## MT1E (Metallothionein-1E), Homo sapiens

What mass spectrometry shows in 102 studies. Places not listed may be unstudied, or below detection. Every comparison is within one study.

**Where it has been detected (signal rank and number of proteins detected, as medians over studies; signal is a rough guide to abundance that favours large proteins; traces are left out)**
NT2 cells | #160 of 2200 (1 study)
dorsolateral prefrontal cortex | #210 of 2800 (1 study)
hematopoietic stem cells | #410 of 3500 (1 study)
retina | #440 of 2100 (1 study)
imBMEP-A cells | #570 of 3500 (1 study)
RPE1 cells | #910 of 4600 (3 studies, 310 to 3400)
OVCAR-8 cells | #650 of 2300 (1 study)
synovial fibroblasts | #680 of 2200 (1 study)
triple-negative breast cancer cells | #730 of 2300 (1 study)
prostate | #810 of 2500 (1 study)
HepaRG cells | #860 of 2300 (2 studies, 190 to 1500)
luminal progenitor cells | #1400 of 5800 (1 study)
BEAS-2B cells | #1000 of 2500 (1 study)
colon mucosa | #1300 of 4000 (2 studies, 680 to 2000)
hippocampus | #1400 of 4500 (2 studies, 940 to 1900)
THP-1 cells (Homo sapiens with Semliki Forest virus) | #1500 of 4900 (1 study)
renal proximal tubular epithelial cells (Homo sapiens with BK polyomavirus) | #1900 of 7500 (1 study)
renal proximal tubular epithelial cells | #2000 of 7500 (1 study)
PANC-1 cells | #2100 of 7200 (2 studies, 960 to 3200)
1BR3-hTERT cells | #2200 of 7400 (1 study)
mammary epithelial and breast cancer cell lines | #1700 of 4300 (1 study)
foreskin fibroblasts | #2200 of 7200 (1 study)
hTERT RPE-1 cells | #2300 of 7800 (2 studies, 690 to 4000)
LS174T cells | #1700 of 3500 (1 study)
low-grade serous ovarian carcinoma cell lines | #2200 of 5500 (1 study)
T24 cells | #2300 of 5700 (1 study)
HaCaT cells | #2400 of 5800 (1 study)
HaCaT cells (Homo sapiens with Human alphaherpesvirus 1) | #2400 of 5800 (1 study)
kidney organoids | #2100 of 4200 (1 study)
MIA PaCa-2 cells | #2300 of 5200 (7 studies, 130 to 5200)
HMC3 cells | #2900 of 8100 (2 studies, 1700 to 4100)
head and neck squamous cell carcinoma tumor | #3200 of 9200 (1 study)
ovarian carcinoma | #2200 of 4400 (1 study)
QH cells | #2000 of 3500 (1 study)
U2OS cells | #2300 of 4400 (6 studies, 360 to 5000)
DKFZ-BT40 cells | #2700 of 5600 (1 study)
AML cells | #2700 of 5700 (1 study)
HFFF-TERT fibroblasts (Homo sapiens with human cytomegalovirus) | #3000 of 7300 (1 study)
NCI-H1568 cells | #3100 of 7200 (1 study)
HT-1080 cells | #3400 of 8900 (1 study)
SW1990 cells | #3100 of 7000 (1 study)
Ewing sarcoma xenograft tumors (Homo sapiens with Mus musculus) | #2800 of 5600 (1 study)
iPSC-derived cardiomyocytes | #4300 of 11000 (1 study)
RKO cells | #3500 of 7100 (2 studies, 2600 to 4500)
DLD-1 cells | #3400 of 6400 (2 studies, 2000 to 4700)
KBM-7 cells | #3700 of 7500 (1 study)
HK-2 cells (Homo sapiens with Severe acute respiratory syndrome coronavirus 2) | #2900 of 4300 (1 study)
Panc 10.05 cells | #3200 of 5500 (1 study)
cultured breast cell line | #3600 of 6900 (1 study)
gastric cancer cell lines | #4000 of 7500 (1 study)
HPNE cells | #3300 of 4900 (1 study)
DKFZ-BT66 cells | #3600 of 5700 (1 study)
LM2 cells | #4200 of 7400 (1 study)
white matter | #4100 of 6900 (1 study)
kidney tubular epithelial cells | #4700 of 9200 (1 study)
iPSC-derived retinal pigment epithelium | #4400 of 7600 (1 study)
mesenchymal stem cells | #4100 of 6300 (1 study)
MRC-5 cells (Homo sapiens with Simian adenovirus Y25 with Severe acute respiratory syndrome coronavirus 2) | #4100 of 5900 (1 study)
BJ-5ta cells | #4500 of 6400 (1 study)
SW620 cells | #4800 of 7200 (1 study)
fibroblasts | #4700 of 6800 (1 study)
SNU-C5 cells | #5500 of 8000 (1 study)
NCI-H929 cells | #6000 of 8500 (1 study)
SNU-C5 cells (Homo sapiens with Escherichia coli) | #6200 of 9100 (1 study)

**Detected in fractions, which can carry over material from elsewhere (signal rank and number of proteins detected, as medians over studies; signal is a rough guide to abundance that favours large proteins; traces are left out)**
liver, RIPA-soluble fraction | #65 of 2200 (1 study)
H1975 cells, culture medium | #130 of 640 (1 study)
HCC4011 cells, culture medium | #230 of 850 (1 study)
MIA PaCa-2 cells, culture medium | #450 of 2500 (1 study)
white matter, extracellular vesicles | #810 of 3500 (1 study)
hippocampus, lysis buffer extract | #1300 of 4300 (1 study)
HBEC34-KT cells, culture medium | #1400 of 5000 (1 study)

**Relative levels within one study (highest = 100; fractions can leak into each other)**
foreskin fibroblasts 100, induced pluripotent stem cells 54, embryoid bodies 16
foreskin fibroblasts 100, embryonic stem cells 15, embryoid bodies 13
foreskin fibroblasts 100, embryonic stem cells 14, embryoid bodies 14
RPE1 cells 100, U2OS cells 95, HCT116 cells 43, HEK293T cells 3
MIA PaCa-2 cells 100, PANC-1 cells 23, SW1990 cells 20, Panc 10.05 cells 19, down to AsPC-1 cells 1

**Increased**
3D culture vs 2D adherent culture, control shGFP cells [human A673 Ewing sarcoma cells]: 1.5× (n=3)
1 µM CdCl2 (24 h) vs untreated [human BEAS-2B bronchial epithelial cells]: 17× (n=6)
2.5 µM CdCl2 (24 h) vs untreated [human BEAS-2B bronchial epithelial cells]: 25× (n=6)
5 µM CdCl2 (24 h) vs untreated [human BEAS-2B bronchial epithelial cells]: 17× (n=6)
SBDS siRNA vs AllStars control siRNA [embryoid bodies differentiated from human hi12 iPSCs]: 3.4× (n=3)
Sendai virus (6 h) vs uninfected [human fibroblast cells]: 1.9× (n=2)
Sendai virus (8 h) vs uninfected [human fibroblast cells]: 2.2× (n=2)
IFNγ vs untreated [human HAP1 wild-type cells]: 2× (n=3)
day 17 of differentiation vs day 0 [human induced pluripotent stem cells differentiated into keratinocytes in culture]: quantified only in Day 17 (n=5)
TGF-β1 (10 days) vs untreated [human MCF10A cells]: 2× (n=2)
NEDD4 siRNA knockdown vs control siRNA [human MDA-MB-231 breast cancer cells]: 1.5× (n=3)
CASP3 shRNA vs scrambled shRNA, 3 days after transduction [human MDA-MB-231 breast cancer cells]: 1.3× (n=2)
WEHI-092 (10 µM, 24 h) vs DMSO [human MDA-MB-231 breast cancer cells]: 2.3× (n=5)
JPH203 plus MK-2206 vs JPH203 alone [human MIA PaCa-2 pancreatic cancer cells]: 2.1× (n=3)
M1 polarization (LPS + IFN-gamma) vs M2 polarization (IL-4 + IL-13) [in vitro polarized macrophages derived from blood monocytes of healthy donors]: 14× (n=3)
enlarged cells vs contact-inhibited cells, both in palbociclib for 6 days [human RPE1 cells arrested in G1 with palbociclib]: 1.6× (n=3)
Bardoxolone vs DMSO [human U2OS cells]: 1.6× (n=4)
DON plus prostratin vs untreated [human U937 promonocytic cells]: 1.4× (n=3)

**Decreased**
ITM2B knockdown vs control [migrasomes purified from human 786-O renal carcinoma cells]: 1.7× (n=3)
osteogenic induction for 14 days vs growth medium (day 0), mock control cells [human ASC/TERT1 adipose-derived mesenchymal stem cells carrying an empty vector]: 6× (n=3)
osteogenic induction for 14 days vs growth medium (day 0), control shRNA cells [human ASC/TERT1 adipose-derived mesenchymal stem cells carrying a control shRNA vector]: 5.4× (n=3)
Torin plus ATR inhibitor vs Torin alone [cultured human cells (FamC set)]: 1.7× (n=4)
FBL knockdown vs scrambled control, 48 h [cultured human cells]: 1.7× (n=3)
FBL knockdown vs scrambled control, 96 h [cultured human cells]: 2.8× (n=3)
embryoid bodies vs iPSCs [embryoid bodies differentiated from human hi12 iPSCs vs human hi12 induced pluripotent stem cells]: 3.5× (n=3)
SBDS siRNA vs AllStars control siRNA, 4 days [human foreskin fibroblast line hFF]: 1.6× (n=3)
BRG1 knockout after 8 months vs early time point [human HCT116 colorectal cancer cells]: 1.9× (n=2)
narciclasine (24 h) vs DMSO [human HMC3 microglial cells]: 2.2× (n=3)
iPSC 201B7 vs parental dermal fibroblasts [human induced pluripotent stem cells 201B7 vs human dermal fibroblasts HDF1388 in culture]: 6.2× (n=3)
differentiation day 1 (24 h) vs proliferating myoblasts (day -1) [immortalized human KM155C25 skeletal muscle satellite cells]: 2.6× (n=3)
differentiation day 2 (48 h) vs proliferating myoblasts (day -1) [immortalized human KM155C25 skeletal muscle satellite cells]: 3.9× (n=3)
differentiation day 3 (72 h) vs proliferating myoblasts (day -1) [immortalized human KM155C25 skeletal muscle satellite cells]: 5.7× (n=3)
differentiation day 4 (96 h) vs proliferating myoblasts (day -1) [immortalized human KM155C25 skeletal muscle satellite cells]: 6.8× (n=3)
CD44 siRNA knockdown vs control [human MDA-MB-231 breast cancer cells]: 1.7× (n=3)
palbociclib (7 days) vs DMSO, in serum-containing medium [human MDA-MB-231 breast cancer cells]: 1.7× (n=2)
palbociclib (7 days) vs DMSO, serum-free medium for the last 24 h [human MDA-MB-231 breast cancer cells]: 2.7× (n=3)
day 2 vs day 0 of adipogenic induction, no inhibitor [human mesenchymal stem cells during induced adipogenic differentiation]: 2.2× (n=3)
JPH203 vs untreated [human MIA PaCa-2 pancreatic cancer cells]: 2.2× (n=3)
RMC-7977 (168 h) vs DMSO [human PANC-1 pancreatic cancer cells]: 1.6× (n=3)
500 nM brequinar (24 h) vs DMSO [human PaTu-8902 pancreatic cancer cells]: 2× (n=3)
5 uM brequinar (24 h) vs DMSO [human PaTu-8902 pancreatic cancer cells]: 2.9× (n=3)
500 nM brequinar (7 days) vs DMSO [human PaTu-8902 pancreatic cancer cells]: 1.7× (n=3)
5 uM brequinar (7 days) vs DMSO [human PaTu-8902 pancreatic cancer cells]: 3.5× (n=3)
500 nM brequinar (24 h) vs DMSO [human PaTu-8988T pancreatic cancer cells]: 1.4× (n=3)
5 uM brequinar (24 h) vs DMSO [human PaTu-8988T pancreatic cancer cells]: 2.2× (n=3)
palbociclib 6 days vs 2 days [human RPE1 cells arrested in G1 with palbociclib]: 1.8× (n=3)
palbociclib alone (enlarged) vs palbociclib plus Torin1 for 6 days [human RPE1 cells arrested in G1 with palbociclib]: 2× (n=3)
SW620 vs SW480 cells [human SW620 colorectal adenocarcinoma cells vs human SW480 colorectal adenocarcinoma cells]: 1.4× (n=3)
Semliki Forest virus infection vs mock [human THP-1 cells]: 1.6× (n=4)

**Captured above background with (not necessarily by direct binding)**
GFP-VPS4a pull-down vs GFP control pull-down [anti-GFP pull-downs from human U2OS cells]: quantified only in VPS4a bait (n=3)

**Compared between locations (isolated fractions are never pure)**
fibroblasts vs iPSCs [Homo sapiens]: 1.9× higher (n=3)
foreskin fibroblasts vs H9 embryonic stem cells [Homo sapiens]: 6.7× higher (n=3)
foreskin fibroblasts vs HS980 embryonic stem cells [Homo sapiens]: 7× higher (n=3)
subacromial bursa vs supraspinatus tendon [Homo sapiens]: 2.6× lower (n=7)

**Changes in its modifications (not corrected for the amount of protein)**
K43 acetylation (P04732): HDAC2 knockout with catalytically inactive HDAC2 vs wild type [human HAP1 cells]: 1.9× lower (n=3)
K43 acetylation (P04732): HDAC3 knockout with catalytically inactive HDAC3 vs wild type [human HAP1 cells]: 3.7× lower (n=3)
K56 acetylation (P04732): HDAC2 knockout with catalytically inactive HDAC2 vs wild type [human HAP1 cells]: 1.7× lower (n=3)
K56 acetylation (P04732): HDAC3 knockout with catalytically inactive HDAC3 vs wild type [human HAP1 cells]: 2.5× lower (n=3)